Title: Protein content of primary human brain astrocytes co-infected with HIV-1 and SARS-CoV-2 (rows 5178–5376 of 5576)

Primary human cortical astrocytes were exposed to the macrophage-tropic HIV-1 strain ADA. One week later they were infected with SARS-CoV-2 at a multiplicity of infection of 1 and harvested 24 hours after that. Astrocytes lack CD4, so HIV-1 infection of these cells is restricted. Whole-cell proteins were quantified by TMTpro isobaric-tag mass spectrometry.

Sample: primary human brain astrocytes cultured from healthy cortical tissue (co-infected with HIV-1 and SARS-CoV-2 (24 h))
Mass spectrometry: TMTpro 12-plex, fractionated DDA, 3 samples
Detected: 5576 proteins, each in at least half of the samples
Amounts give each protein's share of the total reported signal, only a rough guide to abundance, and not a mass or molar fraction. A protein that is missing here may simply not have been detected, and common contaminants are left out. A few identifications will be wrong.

DDX49 (Probable ATP-dependent RNA helicase DDX49) [Q9Y6V7]: 3.6 ppm; CMPK2 (UMP-CMP kinase 2, mitochondrial) [Q5EBM0]: 3.6 ppm; B4GAT1 (Beta-1,4-glucuronyltransferase 1) [O43505]: 3.6 ppm; PANX2 (Pannexin-2) [Q96RD6]: 3.6 ppm; MTFMT (Methionyl-tRNA formyltransferase, mitochondrial) [Q96DP5]: 3.6 ppm; GPSM1 (G-protein-signaling modulator 1) [Q86YR5]: 3.6 ppm; WDR89 (WD repeat-containing protein 89) [Q96FK6]: 3.6 ppm; TRIM5 (Tripartite motif-containing protein 5) [Q9C035]: 3.6 ppm; WIPI1 (WD repeat domain phosphoinositide-interacting protein 1) [Q5MNZ9]: 3.6 ppm; PGAP4 (GPI-N-acetylgalactosamine transferase PGAP4) [Q9BRR3]: 3.6 ppm; C17orf75 (Protein Njmu-R1) [Q9HAS0]: 3.5 ppm; POLR3F (DNA-directed RNA polymerase III subunit RPC6) [Q9H1D9]: 3.5 ppm; TRIM46 (Tripartite motif-containing protein 46) [Q7Z4K8]: 3.5 ppm; ADD2 (Beta-adducin) [P35612]: 3.5 ppm; SLC49A4 (Solute carrier family 49 member 4) [Q96SL1]: 3.5 ppm; SLC25A19 (Mitochondrial thiamine pyrophosphate carrier) [Q9HC21]: 3.5 ppm; HOMER1 (Homer protein homolog 1) [Q86YM7]: 3.5 ppm; BCAS3 (BCAS3 microtubule associated cell migration factor) [Q9H6U6]: 3.5 ppm.
RILPL1 (RILP-like protein 1) [Q5EBL4]: 3.5 ppm; AKR1C2 (Aldo-keto reductase family 1 member C2) [P52895]: 3.5 ppm; SLC25A23 (Mitochondrial adenyl nucleotide antiporter SLC25A23) [Q9BV35]: 3.5 ppm; GAB1 (GRB2-associated-binding protein 1) [Q13480]: 3.5 ppm; PDCL3 (Phosducin-like protein 3) [Q9H2J4]: 3.5 ppm; ABLIM3 (Actin-binding LIM protein 3) [O94929]: 3.5 ppm; SMAD2 (Mothers against decapentaplegic homolog 2) [Q15796]: 3.5 ppm; LYSMD3 (LysM and putative peptidoglycan-binding domain-containing protein 3) [Q7Z3D4]: 3.5 ppm; GET4 (Golgi to ER traffic protein 4 homolog) [Q7L5D6]: 3.5 ppm; RGL2 (Ral guanine nucleotide dissociation stimulator-like 2) [O15211]: 3.4 ppm; ARHGEF18 (Rho guanine nucleotide exchange factor 18) [Q6ZSZ5]: 3.4 ppm; BCL7C (B-cell CLL/lymphoma 7 protein family member C) [Q8WUZ0]: 3.4 ppm; PTBP2 (Polypyrimidine tract-binding protein 2) [Q9UKA9]: 3.4 ppm; NUDT16 (U8 snoRNA-decapping enzyme) [Q96DE0]: 3.4 ppm; POLR3E (DNA-directed RNA polymerase III subunit RPC5) [Q9NVU0]: 3.4 ppm; TUBB8 (Tubulin beta-8 chain) [Q3ZCM7]: 3.4 ppm; DCP1A (mRNA-decapping enzyme 1A) [Q9NPI6]: 3.4 ppm; TBC1D8B (TBC1 domain family member 8B) [Q0IIM8]: 3.4 ppm.
CCDC150 (Coiled-coil domain-containing protein 150) [Q8NCX0]: 3.4 ppm; NUDT1 (Oxidized purine nucleoside triphosphate hydrolase) [P36639]: 3.4 ppm; SAMD9L (Sterile alpha motif domain-containing protein 9-like) [Q8IVG5]: 3.4 ppm; C6orf120 (UPF0669 protein C6orf120) [Q7Z4R8]: 3.4 ppm; HPS5 (BLOC-2 complex member HPS5) [Q9UPZ3]: 3.4 ppm; CWC27 (Spliceosome-associated protein CWC27 homolog) [Q6UX04]: 3.4 ppm; RAC3 (Ras-related C3 botulinum toxin substrate 3) [P60763]: 3.4 ppm; KDM4A (Lysine-specific demethylase 4A) [O75164]: 3.4 ppm; SOS2 (Son of sevenless homolog 2) [Q07890]: 3.4 ppm; MAP7D3 (MAP7 domain-containing protein 3) [Q8IWC1]: 3.4 ppm; SLC27A3 (Long-chain fatty acid transport protein 3) [Q5K4L6]: 3.3 ppm; IFT122 (Intraflagellar transport protein 122 homolog) [Q9HBG6]: 3.3 ppm; NUDT4 (Diphosphoinositol polyphosphate phosphohydrolase 2) [Q9NZJ9]: 3.3 ppm; SLC25A52 (Mitochondrial nicotinamide adenine dinucleotide transporter SLC25A52) [Q3SY17]: 3.3 ppm; SLC25A51 (Mitochondrial nicotinamide adenine dinucleotide transporter SLC25A51) [Q9H1U9]: 3.3 ppm; FGD4 (FYVE, RhoGEF and PH domain-containing protein 4) [Q96M96]: 3.3 ppm; SGPP1 (Sphingosine-1-phosphate phosphatase 1) [Q9BX95]: 3.3 ppm; CCDC43 (Coiled-coil domain-containing protein 43) [Q96MW1]: 3.3 ppm.
TRADD (Tumor necrosis factor receptor type 1-associated DEATH domain protein) [Q15628]: 3.3 ppm; EPB41L1 (Band 4.1-like protein 1) [Q9H4G0]: 3.3 ppm; SBF2 (Myotubularin-related protein 13) [Q86WG5]: 3.3 ppm; ATP1A2 (Sodium/potassium-transporting ATPase subunit alpha-2) [P50993]: 3.3 ppm; CYFIP2 (Cytoplasmic FMR1-interacting protein 2) [Q96F07]: 3.3 ppm; ANKHD1 (Ankyrin repeat and KH domain-containing protein 1) [Q8IWZ3]: 3.3 ppm; SQLE (Squalene monooxygenase) [Q14534]: 3.3 ppm; MFSD5 (Molybdate-anion transporter) [Q6N075]: 3.3 ppm; FN3K (Fructosamine-3-kinase) [Q9H479]: 3.3 ppm; SRCAP (Helicase SRCAP) [Q6ZRS2]: 3.2 ppm; VPS50 (Syndetin) [Q96JG6]: 3.2 ppm; TTC38 (Tetratricopeptide repeat protein 38) [Q5R3I4]: 3.2 ppm; TRIM13 (E3 ubiquitin-protein ligase TRIM13) [O60858]: 3.2 ppm; PPM1B (Protein phosphatase 1B) [O75688]: 3.2 ppm; JUND (Transcription factor JunD) [P17535]: 3.2 ppm; HDDC2 (5'-deoxynucleotidase HDDC2) [Q7Z4H3]: 3.2 ppm; SELENOI (Ethanolaminephosphotransferase 1) [Q9C0D9]: 3.2 ppm; GPR176 (G-protein coupled receptor 176) [Q14439]: 3.2 ppm.
KLHL26 (Kelch-like protein 26) [Q53HC5]: 3.2 ppm; PITPNM1 (Membrane-associated phosphatidylinositol transfer protein 1) [O00562]: 3.2 ppm; PRDM16 (Histone-lysine N-methyltransferase PRDM16) [Q9HAZ2]: 3.2 ppm; ARHGAP5 (Rho GTPase-activating protein 5) [Q13017]: 3.2 ppm; NMT2 (Glycylpeptide N-tetradecanoyltransferase 2) [O60551]: 3.2 ppm; OSBPL10 (Oxysterol-binding protein-related protein 10) [Q9BXB5]: 3.2 ppm; PTPN13 (Tyrosine-protein phosphatase non-receptor type 13) [Q12923]: 3.1 ppm; CXCL1 (Growth-regulated alpha protein) [P09341]: 3.1 ppm; DCBLD1 (Discoidin, CUB and LCCL domain-containing protein 1) [Q8N8Z6]: 3.1 ppm; DHX8 (ATP-dependent RNA helicase DHX8) [Q14562]: 3.1 ppm; MAPK7 (Mitogen-activated protein kinase 7) [Q13164]: 3.1 ppm; KIF3B (Kinesin-like protein KIF3B) [O15066]: 3.1 ppm; EXT1 (Exostosin-1) [Q16394]: 3.1 ppm; TAF6L (TAF6-like RNA polymerase II p300/CBP-associated factor-associated factor 65 kDa subunit 6L) [Q9Y6J9]: 3.1 ppm; GPN1 (GPN-loop GTPase 1) [Q9HCN4]: 3.1 ppm; ZNF598 (E3 ubiquitin-protein ligase ZNF598) [Q86UK7]: 3.1 ppm; KIF13A (Kinesin-like protein KIF13A) [Q9H1H9]: 3.1 ppm; RABEP2 (Rab GTPase-binding effector protein 2) [Q9H5N1]: 3.1 ppm.
FZD5 (Frizzled-5) [Q13467]: 3.1 ppm; GNA14 (Guanine nucleotide-binding protein subunit alpha-14) [O95837]: 3.1 ppm; IFT27 (Intraflagellar transport protein 27 homolog) [Q9BW83]: 3.1 ppm; PPP3CC (Serine/threonine-protein phosphatase 2B catalytic subunit gamma isoform) [P48454]: 3.1 ppm; YTHDC2 (3'-5' RNA helicase YTHDC2) [Q9H6S0]: 3.1 ppm; RNF25 (E3 ubiquitin-protein ligase RNF25) [Q96BH1]: 3.1 ppm; TRABD (TraB domain-containing protein) [Q9H4I3]: 3.1 ppm; ZNF850 (Zinc finger protein 850) [A8MQ14]: 3.1 ppm; CNTNAP3B (Contactin-associated protein-like 3B) [Q96NU0]: 3.1 ppm; ORC2 (Origin recognition complex subunit 2) [Q13416]: 3 ppm; IQSEC2 (IQ motif and SEC7 domain-containing protein 2) [Q5JU85]: 3 ppm; PREX1 (Phosphatidylinositol 3,4,5-trisphosphate-dependent Rac exchanger 1 protein) [Q8TCU6]: 3 ppm; ZNF300 (Zinc finger protein 300) [Q96RE9]: 3 ppm; SEC61A2 (Protein transport protein Sec61 subunit alpha isoform 2) [Q9H9S3]: 3 ppm; ARMH3 (Armadillo-like helical domain-containing protein 3) [Q5T2E6]: 3 ppm; SSH1 (Protein phosphatase Slingshot homolog 1) [Q8WYL5]: 3 ppm; DCHS1 (Protocadherin-16) [Q96JQ0]: 3 ppm; EIPR1 (EARP and GARP complex-interacting protein 1) [Q53HC9]: 3 ppm.
PARP2 (Poly [ADP-ribose] polymerase 2) [Q9UGN5]: 3 ppm; RUFY3 (Protein RUFY3) [Q7L099]: 3 ppm; TMEM67 (Meckelin) [Q5HYA8]: 3 ppm; IFT25 (Intraflagellar transport protein 25 homolog) [Q9Y547]: 3 ppm; ENPP5 (Ectonucleotide pyrophosphatase/phosphodiesterase family member 5) [Q9UJA9]: 3 ppm; SBNO1 (Protein strawberry notch homolog 1) [A3KN83]: 3 ppm; ARL5A (ADP-ribosylation factor-like protein 5A) [Q9Y689]: 3 ppm; KIF1C (Kinesin-like protein KIF1C) [O43896]: 3 ppm; TNFRSF10D (Tumor necrosis factor receptor superfamily member 10D) [Q9UBN6]: 3 ppm; NCCRP1 (F-box only protein 50) [Q6ZVX7]: 3 ppm; MVB12A (Multivesicular body subunit 12A) [Q96EY5]: 3 ppm; SLC5A3 (Sodium/myo-inositol cotransporter) [P53794]: 3 ppm; KATNAL1 (Katanin p60 ATPase-containing subunit A-like 1) [Q9BW62]: 2.9 ppm; TENT4B (Terminal nucleotidyltransferase 4B) [Q8NDF8]: 2.9 ppm; ADCY7 (Adenylate cyclase type 7) [P51828]: 2.9 ppm; RAD9A (Cell cycle checkpoint control protein RAD9A) [Q99638]: 2.9 ppm; HPS6 (BLOC-2 complex member HPS6) [Q86YV9]: 2.9 ppm; METAP1D (Methionine aminopeptidase 1D, mitochondrial) [Q6UB28]: 2.9 ppm.
TTC39C (Tetratricopeptide repeat protein 39C) [Q8N584]: 2.9 ppm; LENG8 (Leukocyte receptor cluster member 8) [Q96PV6]: 2.9 ppm; KIF1A (Kinesin-like protein KIF1A) [Q12756]: 2.9 ppm; KIFC1 (Kinesin-like protein KIFC1) [Q9BW19]: 2.8 ppm; FOXO3 (Forkhead box protein O3) [O43524]: 2.8 ppm; FBXW11 (F-box/WD repeat-containing protein 11) [Q9UKB1]: 2.8 ppm; CHAF1B (Chromatin assembly factor 1 subunit B) [Q13112]: 2.8 ppm; RBSN (Rabenosyn-5) [Q9H1K0]: 2.8 ppm; USP8 (Ubiquitin carboxyl-terminal hydrolase 8) [P40818]: 2.8 ppm; TRIP13 (Pachytene checkpoint protein 2 homolog) [Q15645]: 2.8 ppm; BCL7B (B-cell CLL/lymphoma 7 protein family member B) [Q9BQE9]: 2.7 ppm; SH3BGRL2 (SH3 domain-binding glutamic acid-rich-like protein 2) [Q9UJC5]: 2.7 ppm; FER (Tyrosine-protein kinase Fer) [P16591]: 2.7 ppm; MINDY3 (Ubiquitin carboxyl-terminal hydrolase MINDY-3) [Q9H8M7]: 2.7 ppm; PARG (Poly(ADP-ribose) glycohydrolase) [Q86W56]: 2.7 ppm; WRAP53 (Telomerase Cajal body protein 1) [Q9BUR4]: 2.7 ppm; SRSF12 (Serine/arginine-rich splicing factor 12) [Q8WXF0]: 2.7 ppm; FOXP1 (Forkhead box protein P1) [Q9H334]: 2.7 ppm.
XPO4 (Exportin-4) [Q9C0E2]: 2.7 ppm; ANKRD13A (Ankyrin repeat domain-containing protein 13A) [Q8IZ07]: 2.7 ppm; IQGAP3 (Ras GTPase-activating-like protein IQGAP3) [Q86VI3]: 2.7 ppm; ARL6 (ADP-ribosylation factor-like protein 6) [Q9H0F7]: 2.7 ppm; SETDB1 (Histone-lysine N-methyltransferase SETDB1) [Q15047]: 2.7 ppm; CORO6 (Coronin-6) [Q6QEF8]: 2.7 ppm; IGSF3 (Immunoglobulin superfamily member 3) [O75054]: 2.7 ppm; PLXNA2 (Plexin-A2) [O75051]: 2.7 ppm; MVK (Mevalonate kinase) [Q03426]: 2.7 ppm; GSK3A (Glycogen synthase kinase-3 alpha) [P49840]: 2.6 ppm; ANAPC5 (Anaphase-promoting complex subunit 5) [Q9UJX4]: 2.6 ppm; NKTR (NK-tumor recognition protein) [P30414]: 2.6 ppm; METTL13 (eEF1A lysine and N-terminal methyltransferase) [Q8N6R0]: 2.6 ppm; HELZ (Probable helicase with zinc finger domain) [P42694]: 2.6 ppm; MDGA1 (MAM domain-containing glycosylphosphatidylinositol anchor protein 1) [Q8NFP4]: 2.6 ppm; ZFC3H1 (Zinc finger C3H1 domain-containing protein) [O60293]: 2.6 ppm; RAB3B (Ras-related protein Rab-3B) [P20337]: 2.6 ppm; FN3KRP (Ketosamine-3-kinase) [Q9HA64]: 2.6 ppm.
SHPK (Sedoheptulokinase) [Q9UHJ6]: 2.6 ppm; SYT11 (Synaptotagmin-11) [Q9BT88]: 2.6 ppm; TK2 (Thymidine kinase 2, mitochondrial) [O00142]: 2.6 ppm; BIRC2 (Baculoviral IAP repeat-containing protein 2) [Q13490]: 2.6 ppm; MTM1 (Myotubularin) [Q13496]: 2.6 ppm; SNX19 (Sorting nexin-19) [Q92543]: 2.6 ppm; UBAP1 (Ubiquitin-associated protein 1) [Q9NZ09]: 2.6 ppm; CDC42EP2 (Cdc42 effector protein 2) [O14613]: 2.6 ppm; NTHL1 (Endonuclease III-like protein 1) [P78549]: 2.5 ppm; POTEKP (Putative beta-actin-like protein 3) [Q9BYX7]: 2.5 ppm; MED12 (Mediator of RNA polymerase II transcription subunit 12) [Q93074]: 2.5 ppm; SERPINE2 (Glia-derived nexin) [P07093]: 2.5 ppm; MSH3 (DNA mismatch repair protein Msh3) [P20585]: 2.5 ppm; PTCD1 (Pentatricopeptide repeat-containing protein 1, mitochondrial) [O75127]: 2.5 ppm; SLC25A17 (Peroxisomal membrane protein PMP34) [O43808]: 2.5 ppm; PLPP6 (Polyisoprenoid diphosphate/phosphate phosphohydrolase PLPP6) [Q8IY26]: 2.5 ppm; SEMA7A (Semaphorin-7A) [O75326]: 2.5 ppm; DMXL1 (DmX-like protein 1) [Q9Y485]: 2.5 ppm.
AGO3 (Protein argonaute-3) [Q9H9G7]: 2.5 ppm; TNFRSF6B (Tumor necrosis factor receptor superfamily member 6B) [O95407]: 2.5 ppm; TLE5 (TLE family member 5) [Q08117]: 2.5 ppm; HSPA6 (Heat shock 70 kDa protein 6) [P17066]: 2.5 ppm; LPIN1 (Phosphatidate phosphatase LPIN1) [Q14693]: 2.5 ppm; NOCT (Nocturnin) [Q9UK39]: 2.5 ppm; CGNL1 (Cingulin-like protein 1) [Q0VF96]: 2.4 ppm; AMPH (Amphiphysin) [P49418]: 2.4 ppm; SPPL2B (Signal peptide peptidase-like 2B) [Q8TCT7]: 2.4 ppm; PLD2 (Phospholipase D2) [O14939]: 2.4 ppm; CNOT6L (CCR4-NOT transcription complex subunit 6-like) [Q96LI5]: 2.4 ppm; FAM184A (Protein FAM184A) [Q8NB25]: 2.4 ppm; TTC7A (Tetratricopeptide repeat protein 7A) [Q9ULT0]: 2.4 ppm; TEP1 (Telomerase protein component 1) [Q99973]: 2.4 ppm; ELP4 (Elongator complex protein 4) [Q96EB1]: 2.4 ppm; AFG2A (ATPase family gene 2 protein homolog A) [Q8NB90]: 2.4 ppm; DICER1 (Endoribonuclease Dicer) [Q9UPY3]: 2.4 ppm; MLH1 (DNA mismatch repair protein Mlh1) [P40692]: 2.3 ppm.
TRAF2 (TNF receptor-associated factor 2) [Q12933]: 2.3 ppm.